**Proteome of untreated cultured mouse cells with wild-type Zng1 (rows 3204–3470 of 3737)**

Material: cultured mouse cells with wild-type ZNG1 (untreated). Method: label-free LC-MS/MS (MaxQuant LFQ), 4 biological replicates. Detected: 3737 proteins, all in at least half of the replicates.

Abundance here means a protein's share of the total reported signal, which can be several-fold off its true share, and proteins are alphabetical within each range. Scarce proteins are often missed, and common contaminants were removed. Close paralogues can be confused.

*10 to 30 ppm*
gene	accession
Aak1	Q3UHJ0
Aasdhppt	Q9CQF6
Abhd11	Q8K4F5
Abhd14b	Q8VCR7
Acap2	Q6ZQK5
Acbd5	Q5XG73
Acsf2	Q8VCW8
Acsf3	Q3URE1
Adat2	Q6P6J0
Add1	Q9QYC0
Adissp	Q9D1K7
Agpat5	Q9D1E8
Alcam	Q61490
Als2cl	Q60I26
Anapc2	Q8BZQ7
Ank3	G5E8K5
Ankrd52	Q8BTI7
Anks1a	P59672
Arfgef2	A2A5R2
Arfip2	Q8K221
Arhgap10	Q6Y5D8
Arhgef18	Q6P9R4
Arhgef5	E9Q7D5
Arid1a	A2BH40
Armc8	Q9DBR3
Bag1	Q60739
Bag5	Q8CI32
Bak1	O08734
Bod1l	E9Q6J5
Camsap3	Q80VC9
Carnmt1	Q80UY1
Ccdc124	Q9D8X2
Ccdc50	Q810U5
Cd151	O35566
Cdcp1	Q5U462
Cdipt	Q8VDP6
Cdk12	Q14AX6
Cdk5	P49615
Cdk5rap3	Q99LM2
Celf2	Q9Z0H4
Cep43	Q66JX5
Chchd6	Q91VN4
Chek1	O35280
Chmp6	P0C0A3
Chrac1	Q9JKP8
Clcn5	Q9WVD4
Cmss1	Q9CZT6
Cnpy3	Q9DAU1
Commd10	Q8JZY2
Cstf2t	Q8C7E9
Cwc25	Q9DBF7
Dcaf1	Q80TR8
Dcun1d5	Q9CXV9
Dcxr	Q91X52
Ddx31	Q6NZQ2
Dennd4c	A6H8H2
Depdc7	Q91WS7
Dmap1	Q9JI44
Dnttip2	Q8R2M2
Dock5	B2RY04
Dpcd	Q8BPA8
Ech1	O35459
Ehmt1	Q5DW34
Eif4e2	Q8BMB3
Elp4	Q9ER73
Ephx1	Q9D379
Erap1	Q9EQH2
Etfdh	Q921G7
Exoc5	Q3TPX4
Eya3	P97480
Fadd	Q61160
Faim	Q9WUD8
Fam83g	Q5SWY7
Fbxo22	Q78JE5
Fbxo30	Q8BJL1
Fbxw11/Btrc	Q5SRY7
Fkbp5	Q64378
Fmnl3	Q6ZPF4
Fnbp1l	Q8K012
Fntb	Q8K2I1
Fscn1	Q61553
Galk2	Q68FH4
Galnt2	Q6PB93
Gbf1	Q6DFZ1
Gcdh	Q60759
Gins4	Q99LZ3
Glrx2	Q923X4
Gnaq	P21279
Golga5	Q9QYE6
Golgb1	E9PVZ8
Gpatch11	Q3UFS4
Gpn3	Q9D3W4
Gtf3c2	Q8BL74
Gtse1	Q8R080
Hars2	Q99KK9
Haus7	Q8BKT8
Hax1	O35387
Heatr6	Q6P1G0
Hmgn5	Q9JL35
Homer3	Q99JP6
Hspb8	Q9JK92
Htatsf1	Q8BGC0
Ifrd2	Q9D8U0
Igf2r	Q07113
Ikbkg	O88522
Ints2	Q80UK8
Irf2bp1	Q8R3Y8
Irf3	P70671
Kifc5b	E9PUA5
Krr1	Q8BGA5
Lamc1	P02468
Lcmt1	A2RTH5
Lrba	Q9ESE1
Mad1l1	Q9WTX8
Mak16	Q8BGS0
Map7	O88735
Marcks	P26645
Med16	Q6PGF3
Med23	Q80YQ2
Med24	Q99K74
Med4	Q9CQA5
Mfn1	Q811U4
Mfsd10	Q9D2V8
Micu1	Q8VCX5
Mid1ip1	Q9CQ20
Mlkl	Q9D2Y4
Mpc2	Q9D023
Mrpl14	Q9D1I6
Mrtfb	P59759
Mtmr2	Q9Z2D1
Nbeal2	Q6ZQA0
Nbn	Q9R207
Ndc80	Q9D0F1
Ndufaf2	Q59J78
Ndufb5	Q9CQH3
Ndufb7	Q9CR61
Ndufc2	Q9CQ54
Ndufv3	Q3U422
Nek9	Q8K1R7
Nelfa	Q8BG30
Nelfe	P19426
Neu1	O35657
Nipsnap3b	Q9CQE1
Noa1	Q9JJG9
Nol12	Q8BG17
Nol8	Q3UHX0
Npc1	O35604
Nsd2	Q8BVE8
Nsrp1	Q5NCR9
Nsun5	Q8K4F6
Nup210	Q9QY81
Osgep	Q8BWU5
Padi1	Q9Z185
Pals1	Q9JLB2
Patl1	Q3TC46
Pbrm1	Q8BSQ9
Pcm1	Q9R0L6
Phf3	B2RQG2
Phf6	Q9D4J7
Pik3c3	Q6PF93
Pik3r4	Q8VD65
Pinx1	Q9CZX5
Pip4k2b	Q80XI4
Plau	P06869
Plekhf2	Q91WB4
Poglut1	Q8BYB9
Poglut2	Q9JHP7
Polb	Q8K409
Polr1e	Q8K202
Polr1f	Q78WZ7
Polrmt	Q8BKF1
Ppan	Q91YU8
Ppm1a	P49443
Ppm1f	Q8CGA0
Ppp2r5e	Q61151
Ppp3r1	Q63810
Ppp4r1	Q8K2V1
Prmt7	Q922X9
Prp4k	Q61136
Prune1	Q8BIW1
Psmd10	Q9Z2X2
Psmg4	P0C7N9
Ptgfrn	Q9WV91
Ptpmt1	Q66GT5
Ptpn12	P35831
Ptpn14	Q62130
Ptprk	P35822
Qtrt2	B8ZXI1
Rabgap1	A2AWA9
Rap1gap2	Q5SVL6
Rbm5	Q91YE7
Rbm7	Q9CQT2
Rbms2	Q8VC70
Rbpj	P31266
Rcl1	Q9JJT0
Rcor1	Q8CFE3
Rgl3	Q3UYI5
Rlim	Q9WTV7
Rnaseh2c	Q9CQ18
Rpap1	Q80TE0
Rps6ka4	Q9Z2B9
Rtf2	Q99K95
Rybp	Q8CCI5
Sap18	O55128
Sars2	Q9JJL8
Scly	Q9JLI6
Sdhd	Q9CXV1
Sgk3	Q9ERE3
Sh3kbp1	Q8R550
Sh3pxd2b	A2AAY5
Shroom2	A2ALU4
Slc25a17	O70579
Slc27a4	Q91VE0
Slc31a1	Q8K211
Slc44a4	Q91VA1
Slc7a6os	Q7TPE5
Slco4a1	Q8K078
Smc5	Q8CG46
Snap29	Q9ERB0
Snf8	Q9CZ28
Snx7	Q9CY18
Spdl1	Q923A2
Spg21	Q9CQC8
Sra1	Q80VJ2
Srgap2	Q91Z67
Srsf10	Q9R0U0
Steep1	Q8VDP2
Stx7	O70439
Sugp1	Q8CH02
Synj2bp	Q9D6K5
Tapt1	Q4VBD2
Tars2	Q3UQ84
Tead1	P30051
Tfip11	Q9ERA6
Thada	A8C756
Thbd	P15306
Thyn1	Q91YJ3
Tmem222	Q8BVA2
Tmem30a	Q8VEK0
Tor1b	Q9ER41
Trim56	Q80VI1
Triobp	Q99KW3
Trmt10c	Q3UFY8
Trpv4	Q9EPK8
Tssc4	Q9JHE7
Ttf2	Q5NC05
Tut1	Q8R3F9
Ubac2	Q8R1K1
Ube2f	Q9CY34
Usp3	Q91W36
Utp14a	Q640M1
Utp15	Q8C7V3
Vcpip1	Q8CDG3
Vps18	Q8R307
Vps51	Q3UVL4
Vps52	Q8C754
Wdr70	Q3TWF6
Wdr74	Q8VCG3
Wiz	O88286
Wwc1	Q5SXA9
Yes1	Q04736
Yipf4	Q8C407
Ythdc1	E9Q5K9
Zbtb7a	O88939
Zc2hc1a	Q8BJH1
Znf428	Q8C1M2
Znf598	Q80YR4